Title: BIRC7 Baculoviral IAP repeat-containing protein 7 in Homo sapiens [Q96CA5]

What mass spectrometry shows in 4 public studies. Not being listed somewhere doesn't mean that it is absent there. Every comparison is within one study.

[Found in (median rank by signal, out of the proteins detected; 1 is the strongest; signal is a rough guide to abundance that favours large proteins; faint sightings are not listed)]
- SK-MEL-28 cells: rank 4600 of 11000 (1 study)

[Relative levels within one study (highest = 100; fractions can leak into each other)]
- COG-LL-355h cells 100, REH cells 46, KARPAS-45 cells 21, Kasumi-9 cells 21, down to TALL-104 cells 16

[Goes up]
- TGFB1 (10 ng/mL, 48 h) vs untreated, in human HCCLM3 hepatocellular carcinoma cells: quantified only in TGFB1 (n=3)

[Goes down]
- chronic BRAF-inhibitor resistant vs parental, both DMSO-treated, in human K029A melanoma cells: 4.9× (n=3)